Sus scrofa ELAVL1, ELAV-like protein

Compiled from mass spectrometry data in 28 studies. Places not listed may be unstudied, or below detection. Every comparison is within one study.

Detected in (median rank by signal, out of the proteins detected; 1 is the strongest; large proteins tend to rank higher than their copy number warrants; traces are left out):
• pancreatic ductal organoids: #290 of 8300 (1 study)
• peripheral blood mononuclear cells: #220 of 2800 (1 study)
• airway leukocytes: #280 of 2400 (1 study)
• pancreas: #460 of 6500 (2 studies, 380 to 540)
• ileum: #370 of 3300 (1 study)
• lung: #420 of 4200 (2 studies, 320 to 510)
• IPEC-J2 cells (Sus scrofa with Salmonella enterica): #360 of 2100 (1 study)
• IPEC-J2 cells: #390 of 2000 (1 study)
• lung: #590 of 4600 (1 study)
• longissimus dorsi muscle: #660 of 5100 (1 study)
• glomerulus: #360 of 1400 (1 study)
• lung lower lobe: #560 of 3200 (1 study)
• granulosa cells: #610 of 3700 (2 studies, 520 to 700)
• breast: #480 of 2200 (1 study)
• duodenum: #610 of 3500 (1 study)
• lung upper lobe: #570 of 2900 (1 study)
• kidney: #660 of 3300 (1 study)
• proximal colon: #700 of 3500 (1 study)
• endometrium: #880 of 5100 (1 study)
• stomach fundus: #620 of 2400 (1 study)
• liver: #780 of 3700 (2 studies, 500 to 1100)
• anterior pituitary cells: #1100 of 6400 (1 study)
• cecum: #890 of 3500 (1 study)
• left atrium: #1100 of 5200 (1 study)
• jejunum: #930 of 3500 (1 study)
• pituitary gland: #1300 of 6400 (1 study)
• right atrium: #1200 of 5200 (1 study)
• cerebral cortex: #1200 of 4600 (1 study)
• distal colon: #1000 of 3200 (1 study)
• small intestine submucosa: #650 of 1300 (1 study)
• left ventricle: #1300 of 5000 (1 study)
• vocal fold: #750 of 1600 (1 study)
• right ventricle: #1400 of 5000 (1 study)
• jejunum (Sus scrofa domesticus with Porcine epidemic diarrhea virus): #700 of 1300 (1 study)
• caudate nucleus: #1500 of 5100 (1 study)
• jejunum: #790 of 1300 (1 study)
• artery: #1100 of 2100 (1 study)
• skeletal muscle: #1300 of 3000 (1 study)
• heart: #1200 of 2400 (1 study)
• stomach pylorus: #1400 of 3000 (1 study)
• heart left ventricle: #1600 of 3500 (1 study)

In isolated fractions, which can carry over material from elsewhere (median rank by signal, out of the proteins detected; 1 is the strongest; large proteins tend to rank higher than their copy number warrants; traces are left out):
• breast, decellularized extracellular matrix: #260 of 1300 (1 study)
• artery, decellularized extracellular matrix: #660 of 2400 (1 study)

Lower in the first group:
• longissimus dorsi muscle of large-body Lijiang pigs; 6 months vs 0 months old, large-body Lijiang pigs: 2.7× (n=3)
• longissimus dorsi muscle of small-body Lijiang pigs; 6 months vs 0 months old, small-body Lijiang pigs: 1.7× (n=3)